== Caenorhabditis elegans ctsa-1.1 (Serine carboxypeptidase ctsa-1.1) ==

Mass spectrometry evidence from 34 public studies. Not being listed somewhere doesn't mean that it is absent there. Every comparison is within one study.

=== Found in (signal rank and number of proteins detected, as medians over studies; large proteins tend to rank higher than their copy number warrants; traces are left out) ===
* dauer larva — rank 180 of 3100 (1 study)
* intestine — rank 160 of 2100 (1 study)
* whole body — rank 250 of 4900 (10 studies, middle half 210 to 300)
* L4 larva — rank 220 of 3800 (2 studies, 200 to 250)
* larva — rank 240 of 3300 (1 study)
* whole animal — rank 310 of 4700 (4 studies, 240 to 450)
* young adult — rank 250 of 3000 (4 studies, 110 to 510)
* whole organism — rank 290 of 3800 (7 studies, 200 to 440)
* adult worm — rank 280 of 2100 (1 study)
* germline — rank 200 of 720 (1 study)
* embryo — rank 340 of 1900 (1 study)
* whole worm — rank 290 of 1400 (1 study)
* gonad — rank 460 of 2500 (1 study)
* gravid adult — rank 920 of 3400 (1 study)

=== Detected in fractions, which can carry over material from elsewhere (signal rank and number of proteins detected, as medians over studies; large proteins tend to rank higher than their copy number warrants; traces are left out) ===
* L4 larva, mitochondria — rank 110 of 5900 (1 study)
* whole-animal lysate, soluble fraction — rank 180 of 4000 (1 study)
* whole animal, polysomes — rank 180 of 2900 (1 study)
* whole animal, insoluble fraction — rank 300 of 3900 (1 study)

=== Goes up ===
* single whole adult Caenorhabditis elegans worms; adult day 10 vs adult day 1: 4-fold (n=10)
* single whole adult Caenorhabditis elegans worms; adult day 5 vs adult day 1: 3-fold (n=11)
* insoluble protein aggregates from Caenorhabditis elegans; day 6 vs day 0, wild type: 1.5-fold (n=3)
* soluble fraction of lysate from non-synchronized hsp-17 deletion Caenorhabditis elegans heated at 37 °C; added Sip1 vs no added chaperone: 1.6-fold (n=4)
* insoluble fraction of lysate from non-synchronized hsp-17 deletion Caenorhabditis elegans heated at 37 °C; added Sip1 vs no added chaperone: 5.1-fold (n=4)
* whole adult C. elegans worms; day 5 vs day 1 of adulthood, wild type: 1.9-fold (n=4)
* whole adult C. elegans worms; day 15 vs day 1 of adulthood, wild type: 2-fold (n=4)
* whole adult Caenorhabditis elegans worms fed E. coli HT115; adult day 12 vs adult day 2, both control RNAi: 2.3-fold (n=5)

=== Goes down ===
* insoluble fraction of lysate from non-synchronized hsp-17 deletion Caenorhabditis elegans heated at 37 °C; added Hsp16.2 vs no added chaperone: 2.7-fold (n=4)

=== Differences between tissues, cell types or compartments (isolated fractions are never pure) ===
* Caenorhabditis elegans; gonad vs intestine, single-worm tissue: 5.4-fold lower (n=6)
* Caenorhabditis elegans; gonad vs intestine, tissue pooled from five worms: 7-fold lower (n=4)
* Caenorhabditis elegans; gonad vs intestine: 8.1-fold lower (n=3)